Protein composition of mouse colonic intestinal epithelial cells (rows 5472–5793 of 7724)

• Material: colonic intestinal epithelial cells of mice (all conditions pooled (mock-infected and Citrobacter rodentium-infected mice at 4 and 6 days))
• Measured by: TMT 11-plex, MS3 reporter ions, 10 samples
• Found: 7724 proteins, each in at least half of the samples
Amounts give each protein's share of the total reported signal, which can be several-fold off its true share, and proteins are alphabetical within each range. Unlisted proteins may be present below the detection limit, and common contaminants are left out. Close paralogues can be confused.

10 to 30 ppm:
gene	description
Aagab	Alpha- and gamma-adaptin-binding protein p34
Abt1	Activator of basal transcription 1
Acot13	Acyl-coenzyme A thioesterase 13
Acp1	Low molecular weight phosphotyrosine protein phosphatase
Actr5	Actin-related protein 5
Acy3	N-acyl-aromatic-L-amino acid amidohydrolase (carboxylate-forming)
Agpat3	1-acyl-sn-glycerol-3-phosphate acyltransferase gamma
Ankrd52	Serine/threonine-protein phosphatase 6 regulatory ankyrin repeat subunit C
Ankrd54	Ankyrin repeat domain-containing protein 54
Ano7	Anoctamin-7
Ap4m1	AP-4 complex subunit mu-1
Apobr	Apolipoprotein B receptor
Arl14ep	ARL14 effector protein
Arl8b	ADP-ribosylation factor-like protein 8B
Armcx3	Armadillo repeat-containing X-linked protein 3
Arpp19	cAMP-regulated phosphoprotein 19
Atg9a	Autophagy-related protein 9A
Atp6ap1	V-type proton ATPase subunit S1
Aurkb	Aurora kinase B
Bcl9l	B-cell CLL/lymphoma 9-like protein
Bgn	Biglycan
Bloc1s5	Biogenesis of lysosome-related organelles complex 1 subunit 5
Borcs5	BLOC-1-related complex subunit 5
C1ra	Complement C1r-A subcomponent
Carhsp1	Calcium-regulated heat stable protein 1
Cars2	Probable cysteine--tRNA ligase, mitochondrial
Casp4	Caspase-4
Ccdc9	Coiled-coil domain-containing protein 9
Ccnl1	Cyclin-L1
Ccnl2	Cyclin-L2
Cd55	Complement decay-accelerating factor, GPI-anchored
Cdc26	Anaphase-promoting complex subunit CDC26
Cdc42ep4	Cdc42 effector protein 4
Cdca8	Borealin
Cdipt	CDP-diacylglycerol--inositol 3-phosphatidyltransferase
Cdx1	Homeobox protein CDX-1
Cgrrf1	Cell growth regulator with RING finger domain protein 1
Chchd7	Coiled-coil-helix-coiled-coil-helix domain-containing protein 7
Chd1l	Chromodomain-helicase-DNA-binding protein 1-like
Clec16a	Protein CLEC16A
Clk1	Dual specificity protein kinase CLK1
Clns1a	Methylosome subunit pICln
Cma1	Chymase
Cnot8	CCR4-NOT transcription complex subunit 8
Col18a1	Collagen alpha-1(XVIII) chain
Col1a1	Collagen alpha-1(I) chain
Commd1	COMM domain-containing protein 1
Commd10	COMM domain-containing protein 10
Cpa3	Mast cell carboxypeptidase A
Crip1	Cysteine-rich protein 1
Crym	Ketimine reductase mu-crystallin
Ctif	CBP80/20-dependent translation initiation factor
Cygb	Cytoglobin
Cyp2c40	Cytochrome P450 2C40
Cyp2d26	Cytochrome P450 2D26
Dbn1	Drebrin
Ddt	D-dopachrome decarboxylase
Ddx49	Probable ATP-dependent RNA helicase DDX49
Dennd1b	DENN domain-containing protein 1B
Dennd3	DENN domain-containing protein 3
Dguok	Deoxyguanosine kinase, mitochondrial
Dlg5	Disks large homolog 5
Dnaja4	DnaJ homolog subfamily A member 4
Dnajb14	DnaJ homolog subfamily B member 14
Dnajc14	DnaJ homolog subfamily C member 14
Dnajc24	DnaJ homolog subfamily C member 24
Dohh	Deoxyhypusine hydroxylase
Dpyd	Dihydropyrimidine dehydrogenase [NADP(+)]
Drosha	Ribonuclease 3
Dvl3	Segment polarity protein dishevelled homolog DVL-3
Eif4ebp2	Eukaryotic translation initiation factor 4E-binding protein 2
Elane	Neutrophil elastase
Elf1	ETS-related transcription factor Elf-1
Elmo2	Engulfment and cell motility protein 2
Enoph1	Enolase-phosphatase E1
Ensa	Alpha-endosulfine
Epx	Eosinophil peroxidase
Ercc4	DNA repair endonuclease XPF
Eri1	3'-5' exoribonuclease 1
Exosc4	Exosome complex component RRP41
Ext2	Exostosin-2
Faim	Fas apoptotic inhibitory molecule 1
Fas	Tumor necrosis factor receptor superfamily member 6
Fbxo22	F-box only protein 22
Fbxo28	F-box only protein 28
Ferry3	FERRY endosomal RAB5 effector complex subunit 3
Fmo4	Dimethylaniline monooxygenase [N-oxide-forming] 4
Fut11	GDP-fucose protein O-fucosyltransferase 4
Gab1	GRB2-associated-binding protein 1
Gabarapl2	Gamma-aminobutyric acid receptor-associated protein-like 2
Gch1	GTP cyclohydrolase 1
Gcsh	Glycine cleavage system H protein, mitochondrial
Get4	Golgi to ER traffic protein 4 homolog
Gfer	FAD-linked sulfhydryl oxidase ALR
Ggps1	Geranylgeranyl pyrophosphate synthase
Ggt6	Glutathione hydrolase 6
Gmfb	Glia maturation factor beta
Gnao1	Guanine nucleotide-binding protein G(o) subunit alpha
Golga7	Golgin subfamily A member 7
Golm2	Protein GOLM2
Gpatch11	G patch domain-containing protein 11
Gpatch2	G patch domain-containing protein 2
Gpn3	GPN-loop GTPase 3
Gpt	Alanine aminotransferase 1
Gpx7	Glutathione peroxidase 7
Gstm7	Glutathione S-transferase Mu 7
Gtf3a	Transcription factor IIIA
Gyg1	Glycogenin-1
H2bc26	Histone H2B type 3-B
Hck	Tyrosine-protein kinase HCK
Hdhd2	Haloacid dehalogenase-like hydrolase domain-containing protein 2
Hmg20a	High mobility group protein 20A
Homer2	Homer protein homolog 2
Hps3	BLOC-2 complex member HPS3
Hpse	Heparanase
Hycc2	Hyccin 2
Icam1	Intercellular adhesion molecule 1
Ice2	Little elongation complex subunit 2
Idnk	Probable gluconokinase
Ifit3	Interferon-induced protein with tetratricopeptide repeats 3
Ift22	Intraflagellar transport protein 22 homolog
Ikbke	Inhibitor of nuclear factor kappa-B kinase subunit epsilon
Ing3	Inhibitor of growth protein 3
Inpp4b	Type II inositol 3,4-bisphosphate 4-phosphatase
Inpp5d	Phosphatidylinositol 3,4,5-trisphosphate 5-phosphatase 1
Irgq	Immunity-related GTPase family Q protein
Irs2	Insulin receptor substrate 2
Isg15	Ubiquitin-like protein ISG15
Isoc2b	Isochorismatase domain-containing protein 2B
Itga7	Integrin alpha-7
Iws1	Protein IWS1 homolog
Jagn1	Protein jagunal homolog 1
Junb	Transcription factor JunB
Kcnq1	Potassium voltage-gated channel subfamily KQT member 1
Kifap3	Kinesin-associated protein 3
Klhl2	Kelch-like protein 2
Klhl22	Kelch-like protein 22
Lats1	Serine/threonine-protein kinase LATS1
Lcat	Phosphatidylcholine-sterol acyltransferase
Lin54	Protein lin-54 homolog
Lipg	Endothelial lipase
Lmf1	Lipase maturation factor 1
Lpin1	Phosphatidate phosphatase LPIN1
Ltv1	Protein LTV1 homolog
Lurap1l	Leucine rich adaptor protein 1-like
Lxn	Latexin
Lyplal1	Lysophospholipase-like protein 1
Lztr1	Leucine-zipper-like transcriptional regulator 1
Lzts2	Leucine zipper putative tumor suppressor 2
Lzts3	Leucine zipper putative tumor suppressor 3
Map3k21	Mitogen-activated protein kinase kinase kinase 21
Mapkap1	Target of rapamycin complex 2 subunit MAPKAP1
Mbd1	Methyl-CpG-binding domain protein 1
Mbl2	Mannose-binding protein C
Mcemp1	Mast cell-expressed membrane protein 1
Mcts1	Malignant T-cell-amplified sequence 1
Mcub	Calcium uniporter regulatory subunit MCUb, mitochondrial
Meaf6	Chromatin modification-related protein MEAF6
Med10	Mediator of RNA polymerase II transcription subunit 10
Med21	Mediator of RNA polymerase II transcription subunit 21
Med4	Mediator of RNA polymerase II transcription subunit 4
Mkln1	Muskelin
Mogat2	2-acylglycerol O-acyltransferase 2
Msh3	DNA mismatch repair protein Msh3
Msln	Mesothelin
Mterf3	Transcription termination factor 3, mitochondrial
Mtfr1l	Mitochondrial fission regulator 1-like
Mvb12a	Multivesicular body subunit 12A
Myadm	Myeloid-associated differentiation marker
Myo1f	Unconventional myosin-If
N4bp1	NEDD4-binding protein 1
Nckap1l	Nck-associated protein 1-like
Ncoa6	Nuclear receptor coactivator 6
Ndel1	Nuclear distribution protein nudE-like 1
Nectin3	Nectin-3
Nek3	Serine/threonine-protein kinase Nek3
Nepro	Nucleolus and neural progenitor protein
Nfic	Nuclear factor 1 C-type
Nfx1	Transcriptional repressor NF-X1
Ngrn	Neugrin
Nme6	Nucleoside diphosphate kinase 6
Noct	Nocturnin
Nol12	Nucleolar protein 12
Nol4l	Nucleolar protein 4-like
Nsmce3	Non-structural maintenance of chromosomes element 3 homolog
Nudcd2	NudC domain-containing protein 2
Nudt3	Diphosphoinositol polyphosphate phosphohydrolase 1
Nuf2	Kinetochore protein Nuf2
Nup42	Nucleoporin NUP42
Orai1	Calcium release-activated calcium channel protein 1
Orc4	Origin recognition complex subunit 4
Osbpl11	Oxysterol-binding protein-related protein 11
Oxld1	Oxidoreductase-like domain-containing protein 1
Pacs1	Phosphofurin acidic cluster sorting protein 1
Pacsin3	Protein kinase C and casein kinase II substrate protein 3
Paox	Peroxisomal N(1)-acetyl-spermine/spermidine oxidase
Pcgf6	Polycomb group RING finger protein 6
Pcsk1n	ProSAAS
Pcsk5	Proprotein convertase subtilisin/kexin type 5
Pde1b	Dual specificity calcium/calmodulin-dependent 3',5'-cyclic nucleotide phosphodiesterase 1B
Pdss1	All trans-polyprenyl-diphosphate synthase PDSS1
Pgghg	Protein-glucosylgalactosylhydroxylysine glucosidase
Pgm2l1	Glucose 1,6-bisphosphate synthase
Phpt1	14 kDa phosphohistidine phosphatase
Pias1	E3 SUMO-protein ligase PIAS1
Pik3cb	Phosphatidylinositol 4,5-bisphosphate 3-kinase catalytic subunit beta isoform
Pla2g10	Group 10 secretory phospholipase A2
Plch2	1-phosphatidylinositol 4,5-bisphosphate phosphodiesterase eta-2
Plekha8	Pleckstrin homology domain-containing family A member 8
Pm20d1	N-fatty-acyl-amino acid synthase/hydrolase PM20D1
Polr1g	DNA-directed RNA polymerase I subunit RPA34
Polr2j	DNA-directed RNA polymerase II subunit RPB11
Polr3e	DNA-directed RNA polymerase III subunit RPC5
Polr3f	DNA-directed RNA polymerase III subunit RPC6
Pou2f1	POU domain, class 2, transcription factor 1
Ppip5k1	Inositol hexakisphosphate and diphosphoinositol-pentakisphosphate kinase 1
Ppp1ca	Serine/threonine-protein phosphatase PP1-alpha catalytic subunit
Prdm10	PR domain zinc finger protein 10
Prkrip1	PRKR-interacting protein 1
Prkx	cAMP-dependent protein kinase catalytic subunit PRKX
Prr14	Proline-rich protein 14
Prtn3	Myeloblastin
Psmd10	26S proteasome non-ATPase regulatory subunit 10
Psmg3	Proteasome assembly chaperone 3
Ptprn2	Receptor-type tyrosine-protein phosphatase N2
Pyroxd1	Pyridine nucleotide-disulfide oxidoreductase domain-containing protein 1
Q8C5K5	Uncharacterized protein CXorf38 homolog
Q9D7E4	UPF0449 protein C19orf25 homolog
Rab28	Ras-related protein Rab-28
Rabac1	Prenylated Rab acceptor protein 1
Rabepk	Rab9 effector protein with kelch motifs
Rassf1	Ras association domain-containing protein 1
Rbl2	Retinoblastoma-like protein 2
Rbm33	RNA-binding protein 33
Rcor3	REST corepressor 3
Rere	Arginine-glutamic acid dipeptide repeats protein
Retreg2	Reticulophagy regulator 2
Retreg3	Reticulophagy regulator 3
Ring1	E3 ubiquitin-protein ligase RING1
Rlim	E3 ubiquitin-protein ligase RLIM
Rnf145	RING finger protein 145
Rnf6	E3 ubiquitin-protein ligase RNF6
Rpap2	Putative RNA polymerase II subunit B1 CTD phosphatase Rpap2
Rps6ka5	Ribosomal protein S6 kinase alpha-5
Rpusd4	Pseudouridylate synthase RPUSD4, mitochondrial
Rwdd1	RWD domain-containing protein 1
S100g	Protein S100-G
Scel	Sciellin
Scg5	Neuroendocrine protein 7B2
Sdhaf3	Succinate dehydrogenase assembly factor 3, mitochondrial
Sema4a	Semaphorin-4A
Senp8	Sentrin-specific protease 8
Septin11	Septin-11
Shpk	Sedoheptulokinase
Sigmar1	Sigma non-opioid intracellular receptor 1
Slc25a32	Solute carrier family 25 member 32
Slc25a40	Mitochondrial glutathione transporter SLC25A40
Slc25a51	Mitochondrial nicotinamide adenine dinucleotide transporter SLC25A51
Slc2a13	Proton myo-inositol cotransporter
Slc30a5	Proton-coupled zinc antiporter SLC30A5
Slc35a2	UDP-galactose translocator
Slc35e1	Solute carrier family 35 member E1
Slc49a4	Solute carrier family 49 member 4
Slc6a8	Sodium- and chloride-dependent creatine transporter 1
Slirp	SRA stem-loop-interacting RNA-binding protein, mitochondrial
Smcr8	Guanine nucleotide exchange protein SMCR8
Smim12	Small integral membrane protein 12
Smyd5	Protein-lysine N-trimethyltransferase SMYD5
Spg11	Spatacsin
Spg21	Maspardin
Spty2d1	Protein SPT2 homolog
Srxn1	Sulfiredoxin-1
Stk26	Serine/threonine-protein kinase 26
Ston2	Stonin-2
Tcn2	Transcobalamin-2
Timm8a1	Mitochondrial import inner membrane translocase subunit Tim8 A
Tm6sf2	Transmembrane 6 superfamily member 2
Tmed1	Transmembrane emp24 domain-containing protein 1
Tmem143	Transmembrane protein 143
Tmem205	Transmembrane protein 205
Tmem260	Protein O-mannosyl-transferase TMEM260
Tmem41a	Transmembrane protein 41A
Trabd	TraB domain-containing protein
Traf7	E3 ubiquitin-protein ligase TRAF7
Trafd1	TRAF-type zinc finger domain-containing protein 1
Trappc14	Trafficking protein particle complex subunit 14
Trim21	E3 ubiquitin-protein ligase TRIM21
Trip6	Thyroid receptor-interacting protein 6
Trnau1ap	tRNA selenocysteine 1-associated protein 1
Ttc1	Tetratricopeptide repeat protein 1
Ttc22	Tetratricopeptide repeat protein 22
Ttc4	Tetratricopeptide repeat protein 4
Ttr	Transthyretin
Tut1	Speckle targeted PIP5K1A-regulated poly(A) polymerase
Tysnd1	Peroxisomal leader peptide-processing protease
Ube2e1	Ubiquitin-conjugating enzyme E2 E1
Ube2h	Ubiquitin-conjugating enzyme E2 H
Ube2v1	Ubiquitin-conjugating enzyme E2 variant 1
Ube2v2	Ubiquitin-conjugating enzyme E2 variant 2
Ubxn7	UBX domain-containing protein 7
Unc119b	Protein unc-119 homolog B
Urah	5-hydroxyisourate hydrolase
Uros	Uroporphyrinogen-III synthase
Uvrag	UV radiation resistance-associated protein
Vma21	Vacuolar ATPase assembly integral membrane protein Vma21
Vps37b	Vacuolar protein sorting-associated protein 37B
Wbp4	WW domain-binding protein 4
Wdfy1	WD repeat and FYVE domain-containing protein 1
Wwc2	Protein WWC2
Xrcc4	DNA repair protein XRCC4
Ybx3	Y-box-binding protein 3
Yju2	Splicing factor YJU2
Zc2hc1a	Zinc finger C2HC domain-containing protein 1A
Zdhhc6	Palmitoyltransferase ZDHHC6
Zfand5	AN1-type zinc finger protein 5
Zfand6	AN1-type zinc finger protein 6
Zfp292	Zinc finger protein 292
Zmiz1	Zinc finger MIZ domain-containing protein 1
Znf22	Zinc finger protein 22
Znf318	Zinc finger protein 318
Znhit6	Box C/D snoRNA protein 1
Zwilch	Protein zwilch homolog